# Proteins co-immunoprecipitated with RPA70 from G1-phase human U-2 OS osteosarcoma cells, compared with IgG control

Replication protein A (RPA) is a three-subunit complex that coats single-stranded DNA during replication and repair. It also marks DNA lesions inherited from the previous cell cycle that undergo post-mitotic DNA synthesis in G1. U-2 OS osteosarcoma cells, which maintain their telomeres by alternative lengthening of telomeres (ALT) and carry FUCCI cell-cycle reporters, were enriched in G1 with the CDK4/6 inhibitor palbociclib and then sorted for G1 by reporter fluorescence and DNA content. Endogenous RPA70 was immunoprecipitated from whole-cell extracts of these cells and compared with IgG control pull-downs.

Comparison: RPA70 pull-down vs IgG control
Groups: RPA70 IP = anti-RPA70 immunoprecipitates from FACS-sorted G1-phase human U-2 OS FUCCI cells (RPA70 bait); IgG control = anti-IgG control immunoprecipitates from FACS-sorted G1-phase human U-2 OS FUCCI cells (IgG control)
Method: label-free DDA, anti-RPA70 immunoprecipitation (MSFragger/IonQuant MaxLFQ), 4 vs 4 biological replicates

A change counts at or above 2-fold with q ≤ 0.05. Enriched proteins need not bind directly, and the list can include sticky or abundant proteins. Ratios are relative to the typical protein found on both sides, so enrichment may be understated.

Of 344 proteins compared, 75 were enriched.

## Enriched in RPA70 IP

| gene | protein name | factor | replicates agreeing | q |
| --- | --- | --- | --- | --- |
| RPA1 | Replication protein A 70 kDa DNA-binding subunit | 160× | 4/4 | 2e-07 |
| SNX9 | Sorting nexin-9 | 24× | 4/4 | 8e-05 |
| ASPH | Aspartyl/asparaginyl beta-hydroxylase | 22× | 4/4 | 5e-05 |
| XRCC5 | X-ray repair cross-complementing protein 5 | 13× | 4/4 | 5e-05 |
| L1RE1 | LINE-1 retrotransposable element ORF1 protein | 12× | 4/4 | 2e-06 |
| SLTM | SAFB-like transcription modulator | 12× | 4/4 | 2e-07 |
| BAG4 | BAG family molecular chaperone regulator 4 | 9.8× | 4/4 | 4e-07 |
| UBAP2L | Ubiquitin-associated protein 2-like | 6.4× | 4/4 | 2e-06 |
| POLR2B | DNA-directed RNA polymerase II subunit RPB2 | 5.5× | 4/4 | 0.0005 |
| XRCC6 | X-ray repair cross-complementing protein 6 | 5.2× | 4/4 | 0.0002 |
| PGAM5 | Serine/threonine-protein phosphatase PGAM5, mitochondrial | 4.8× | 4/4 | 2e-07 |
| H3-7 | Histone H3-7 | 4.7× | 4/4 | 0.0005 |
| H2AZ1 | Histone H2A.Z | 4.5× | 4/4 | 5e-05 |
| H2BC12 | Histone H2B type 1-K | 4.5× | 4/4 | 5e-05 |
| H4C1 | Histone H4 | 4.3× | 4/4 | 0.0007 |
| H3C1 | Histone H3.1 | 4.2× | 4/4 | 0.0002 |
| DKC1 | H/ACA ribonucleoprotein complex subunit DKC1 | 4.1× | 4/4 | 9e-06 |
| SNU13 | NHP2-like protein 1 | 3.7× | 4/4 | 0.002 |
| H2BC11 | Histone H2B type 1-J | 3.6× | 4/4 | 0.002 |
| ZFR | Zinc finger RNA-binding protein | 3.5× | 4/4 | 1e-05 |
| UPF1 | Regulator of nonsense transcripts 1 | 3.5× | 4/4 | 0.0005 |
| PRPF39 | Pre-mRNA-processing factor 39 | 3× | 4/4 | 0.0002 |
| PARP1 | Poly [ADP-ribose] polymerase 1 | 3× | 4/4 | 9e-05 |
| AP2M1 | AP-2 complex subunit mu | 2.9× | 4/4 | 0.0002 |
| SAFB | Scaffold attachment factor B1 | 2.7× | 4/4 | 0.0005 |
| HNRNPC | Heterogeneous nuclear ribonucleoproteins C1/C2 | 2.6× | 4/4 | 0.0007 |
| NOP58 | Nucleolar protein 58 | 2.5× | 4/4 | 4e-05 |
| ACTC1 | Actin, alpha cardiac muscle 1 | 2.4× | 4/4 | 0.0002 |
| H1-2 | Histone H1.2 | 2.4× | 4/4 | 8e-05 |
| RALY | RNA-binding protein Raly | 2.3× | 4/4 | 3e-05 |
| NOP56 | Nucleolar protein 56 | 2.2× | 4/4 | 0.0001 |
| YWHAZ | 14-3-3 protein zeta/delta | 2.1× | 4/4 | 0.004 |
| PRPF19 | Pre-mRNA-processing factor 19 | 2.1× | 4/4 | 0.0006 |
| H1-0 | Histone H1.0 | 2.1× | 4/4 | 5e-05 |
| MOV10 | Helicase MOV-10 | 2.1× | 4/4 | 0.0001 |
| H1-1 | Histone H1.1 | 2.1× | 4/4 | 0.0003 |

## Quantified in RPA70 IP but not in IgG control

| symbol | description | replicates detected |
| --- | --- | --- |
| WDCP | WD repeat and coiled-coil-containing protein | 4/4 |
| ANAPC7 | Anaphase-promoting complex subunit 7 | 4/4 |
| RPA3 | Replication protein A 14 kDa subunit | 4/4 |
| ITSN2 | Intersectin-2 | 4/4 |
| EPS15L1 | Epidermal growth factor receptor substrate 15-like 1 | 4/4 |
| CDC27 | Cell division cycle 27 | 4/4 |
| CDC23 | Cell division cycle protein 23 homolog | 4/4 |
| CDC16 | Cell division cycle protein 16 homolog | 4/4 |
| SCAF11 | Protein SCAF11 | 4/4 |
| CDC26 | Anaphase-promoting complex subunit CDC26 | 4/4 |
| ANAPC10 | Anaphase-promoting complex subunit 10 | 4/4 |
| ANAPC1 | Anaphase-promoting complex subunit 1 | 4/4 |
| OSBPL9 | Oxysterol-binding protein-related protein 9 | 4/4 |
| ANAPC5 | Anaphase-promoting complex subunit 5 | 4/4 |
| LRRFIP2 | Leucine-rich repeat flightless-interacting protein 2 | 4/4 |
| SSBP4 | Single-stranded DNA-binding protein 4 | 4/4 |
| OSBPL10 | Oxysterol-binding protein-related protein 10 | 4/4 |
| BTBD10 | BTB/POZ domain-containing protein 10 | 4/4 |
| ANAPC4 | Anaphase-promoting complex subunit 4 | 4/4 |
| DCAF1 | DDB1- and CUL4-associated factor 1 | 4/4 |
| FLII | Protein flightless-1 homolog | 4/4 |
| OSBPL11 | Oxysterol-binding protein-related protein 11 | 4/4 |
| PIP5K1A | Phosphatidylinositol-4-phosphate 5-kinase type 1 alpha | 4/4 |
| ANAPC2 | Anaphase-promoting complex subunit 2 | 4/4 |
| ETV6 | Transcription factor ETV6 | 4/4 |
| AFF4 | AF4/FMR2 family member 4 | 4/4 |
| USP6NL | USP6 N-terminal-like protein | 4/4 |
| ANAPC16 | Anaphase-promoting complex subunit 16 | 4/4 |
| MLLT1 | Protein ENL | 4/4 |
| PHGDH | D-3-phosphoglycerate dehydrogenase | 4/4 |
| POLR2A | DNA-directed RNA polymerase II subunit RPB1 | 4/4 |
| TMOD3 | Tropomodulin-3 | 4/4 |
| KCTD20 | BTB/POZ domain-containing protein KCTD20 | 4/4 |
| ACTL6A | Actin-like protein 6A | 4/4 |
| RUVBL1 | RuvB-like 1 | 4/4 |
| ZCCHC8 | Zinc finger CCHC domain-containing protein 8 | 4/4 |
| POLR2E | DNA-directed RNA polymerases I, II, and III subunit RPABC1 | 4/4 |
| NIPBL | Nipped-B-like protein | 4/4 |
| SMARCAL1 | SWI/SNF-related matrix-associated actin-dependent regulator of chromatin subfamily A-like protein 1 | 4/4 |

Several anaphase-promoting complex/cyclosome subunits (ANAPC1, ANAPC7, ANAPC10, CDC16, CDC23, CDC26, CDC27) and the small RPA subunit RPA3 were detected only with the RPA70 bait, consistent with APC/C associating with RPA in G1. The Ku heterodimer (XRCC5, XRCC6), PARP1, core histones and RNA-processing factors are also enriched. Endocytic adaptors such as SNX9, ITSN2, EPS15L1 and AP2M1 are also among the enriched proteins; like any antibody pull-down, the list may include cross-reacting or indirect binders as well as direct partners.